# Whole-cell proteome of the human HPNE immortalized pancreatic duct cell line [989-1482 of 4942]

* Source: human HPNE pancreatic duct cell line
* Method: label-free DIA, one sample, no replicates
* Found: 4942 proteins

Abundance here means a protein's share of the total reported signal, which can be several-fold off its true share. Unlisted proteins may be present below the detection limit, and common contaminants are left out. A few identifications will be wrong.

symbol,amount (ppm)
SUMO2,130
NNT,130
SAMHD1,130
MRTO4,130
PRRC2C,130
NDUFS1,130
TXNDC17,130
MCTS1,130
SMARCC2,130
ASNS,130
VPS26A,130
VAPA,130
PPP5C,130
SPAG9,130
DYNC1LI1,120
EIF4E,120
TXNL1,120
GSS,120
SCP2,120
RPL37A,120
PGM1,120
PSMD14,120
WDR5,120
U2AF1,120
EIF3J,120
RBM25,120
RAB1B,120
GOT1,120
SRRT,120
SERPINB6,120
WDR3,120
FHL2,120
NCLN,120
SNX2,120
API5,120
AIFM1,120
NUDT21,120
CRTAP,120
UBA2,120
COPS5,120
TARDBP,120
PREP,120
RBM3,120
GLOD4,120
SRRM2,120
ZC3HAV1,120
CSNK2B,120
HACD3,120
SUCLA2,120
UBTF,120
NOP2,120
CHMP2A,120
DDX46,120
DNAJA1,120
DEK,120
RBM39,120
ECPAS,120
TOMM40,120
ATP5PD,120
GEMIN5,120
PITRM1,120
PNPT1,120
ARHGDIB,120
TECR,120
DIAPH1,120
CTSL,120
SLC25A11,120
TMEM33,120
TM9SF2,120
IDH3A,110
RPS6KA3,110
RBM4,110
EIF1AY,110
PYGL,110
DHX30,110
SEC23IP,110
UQCRH,110
PITPNB,110
METAP2,110
TXNDC12,110
POLR2B,110
PDHB,110
AP1M1,110
TSN,110
SMC3,110
SQSTM1,110
FTSJ3,110
WDR12,110
TOR1AIP1,110
PPP2R2A,110
USP5,110
AGPS,110
RPA1,110
ELOB,110
COL6A1,110
EHD4,110
PFKL,110
LMO7,110
NCEH1,110
PPIF,110
PTPN11,110
SLC25A13,110
SF3A2,110
PFDN1,110
SPARC,110
CPSF6,110
DIS3,110
GDI1,110
UFL1,110
PRPS1,110
CRYZ,110
MMP14,110
HP1BP3,110
DNAJC8,110
CCDC47,110
IPO9,110
PCMT1,110
EIF2AK2,110
PPID,110
DDX19A,110
ATP5F1D,110
UMPS,110
GRB2,110
UQCRFS1,110
EPB41L3,110
SH3GLB1,110
ALDH1B1,110
SQOR,110
ARL6IP5,110
ADK,110
XRN2,110
ATP5MG,110
USP9X,110
PSMD5,110
TCERG1,110
GPX8,110
SF1,100
SMC1A,100
NANS,100
MANF,100
PSMB2,100
PES1,100
USP7,100
NDUFV1,100
PPA2,100
AGR2,100
KPNA6,100
OGDH,100
SRSF9,100
NUDT5,100
PNN,100
BCCIP,100
DDX27,100
TRMT10C,100
COPS6,100
TUBA8,100
REXO2,100
ARL6IP1,100
THY1,100
DLAT,100
UBQLN1,100
ACACA,100
JPT1,100
GSTM1,100
GFM1,100
PPP1R7,100
NSFL1C,100
SPTLC1,100
SNRPA1,100
STAT3,100
SUMO3,100
DDX39A,100
OPA1,100
LONP1,100
OXSR1,100
PRPF6,100
CPNE1,100
FTL,100
MTHFD1L,100
PALM2AKAP2,99
YTHDF3,99
IPO4,99
CNBP,99
OSBP,99
THBS1,99
RALB,99
APEH,99
DNAJC13,98
MSH2,98
MAT2B,98
S100A13,98
CLUH,98
TMEM109,98
TES,98
SUCLG2,97
ARHGEF15,97
PSMD4,97
IFIT1,97
SUCLG1,97
NPTN,97
TMEM214,97
NDUFA4,96
LRPAP1,96
RCN2,96
EIF5,96
MLEC,96
PFDN2,95
MPRIP,95
PLAA,95
NUP50,95
PDIA5,95
NDUFAB1,94
ARL1,94
LPP,94
GSTK1,94
SARNP,94
ATXN10,94
GOPC,94
PACSIN2,94
RAB8A,93
DSP,93
DOCK10,93
SNRPE,93
RO60,93
SRSF10,92
DPP3,92
DYNC1LI2,92
PGLS,92
GRPEL1,92
OCIAD2,91
UBE2K,91
SWAP70,91
EXOSC10,91
NCAPG,91
VASP,91
MYG1,91
BAG2,90
COL6A2,90
VAT1,90
FAM50A,90
MCFD2,90
ACTL6A,90
EXOC4,90
SCAMP3,90
CSK,90
RPRD1B,90
XPOT,90
SON,90
GOLGA3,89
SEC11A,89
DNAJA2,89
DAD1,89
CAST,89
CEP170,89
APOL2,89
ME2,89
ATP1B3,88
ACSL4,88
DBNL,88
HGS,88
RPL22L1,88
LYAR,88
DST,87
GOLIM4,87
TJP1,87
FAF2,87
PAPSS1,87
AP1B1,87
NIT2,87
TUBG1,87
TMA7,87
TMCO1,86
ITGA5,86
STAU1,86
CLPB,86
GNAI3,86
RPS15,86
EBNA1BP2,86
PDLIM4,86
ARFGAP1,86
GORASP2,86
SORD,86
SFXN3,85
TMOD3,85
IDH2,85
RAB32,85
RRS1,85
SURF4,85
EPHX1,85
TJP2,85
RPS4Y1,84
SNX1,84
RNPS1,84
RPL29,84
SAMM50,84
ACOT9,84
PCYOX1,84
EGFR,84
ARF6,84
PFDN6,83
CAB39,83
ROCK2,83
UNC45A,83
RRM2,83
NLE1,83
POR,83
RBM28,83
RRAS2,83
MRPS22,83
AK1,83
ARPC5L,83
SF3B5,82
CPOX,82
PSMB8,82
RTN3,82
MTA2,82
CUL1,82
AFG3L2,82
VBP1,82
HNRNPH2,82
TNKS1BP1,81
MRI1,81
IDE,81
AKR1A1,81
TSFM,81
LSS,81
CTNNBL1,81
EWSR1,81
LAMP2,80
TOMM34,80
ANXA8,80
EIF3K,80
THOP1,80
TIMM44,80
TUBB2B,80
CAT,80
PRPF3,80
GBA1,79
PEPD,79
SUPT5H,79
NOC2L,79
SNX6,79
EMD,79
RIC8A,79
CSTF3,79
MESD,79
SLC25A1,78
RAC2,78
PBK,78
KPNA4,78
SCFD1,78
CAMK2D,78
PPP1R18,78
CSTF1,77
NUP62,77
TNPO3,77
ALDH3A1,77
BTF3L4,77
SEC63,77
MAP1A,77
CUL3,77
RSU1,77
SCARB2,77
NIFK,77
EDF1,77
UTP20,77
RAC1,76
UROD,76
SEC24D,76
RPF2,76
SH3GL1,76
CELF1,76
XPO7,76
LRRC47,76
SMYD5,76
SNRNP40,76
CYB5B,75
EMC1,75
GAR1,75
CHMP4B,75
ATP6V1E1,75
SNRPC,75
CHCHD3,75
SLC16A3,75
GNG5,74
RAI14,74
HCFC1,74
LYPLA2,74
NUDCD1,74
NDUFB10,74
EDC4,74
COX6C,74
IMPA1,74
SMARCC1,74
TSR1,74
PMPCB,74
PYCR2,74
JPT2,74
SNX5,74
TRIP6,74
CNOT1,74
ABHD10,73
SACM1L,73
POLR2H,73
HSPB6,73
ASCC3,73
ITGA6,73
DHCR24,73
DNAJC3,73
GOLGB1,73
CMPK1,73
SRSF5,73
WDR36,73
CEBPZ,72
NOL6,72
NAA50,72
TOP2B,72
CD2AP,72
POLDIP2,72
COPE,72
NUP107,72
MRPS27,71
PSMD10,71
GRHPR,71
NUP214,71
FAM3C,71
NDUFA13,71
XPNPEP1,71
PRKAR2A,71
DSG2,70
TBRG4,70
NSDHL,70
GALE,70
MT-ATP6,70
DDX23,70
VTA1,70
DNMT1,70
CAVIN3,70
TFAM,70
RPA2,70
SAMD9,70
AASDHPPT,69
DNAJB1,69
DHX36,69
DRG1,69
ATOX1,69
NCBP1,69
CLTB,69
RAB35,69
UBE2Z,69
CTSA,69
NAGK,68
PDS5A,68
PRPF4,68
BAX,68
PAFAH1B2,68
CSNK2A2,68
IFI35,68
GBF1,68
VAPB,68
TP53BP1,68
FKBP9,68
GET3,68
SSR1,68
RDH11,68
PAFAH1B3,68
SH3BGRL,68
PLRG1,68
TNS1,68
METAP1,68
IGF2BP2,68
GMFB,68
ATP13A1,68
RAB11FIP1,67
PDCL3,67
CCAR1,67
ASMTL,67
SDF4,67
UCHL5,67
RAB3GAP2,67
STT3B,67
MYO18A,67
SLIRP,67
NOP16,67
LPCAT2,67
CLIP1,67
NDRG1,67
LSM6,66
PHF5A,66
DNM2,66
FADS2,66
GEMIN4,66
STK26,66
MRPS9,66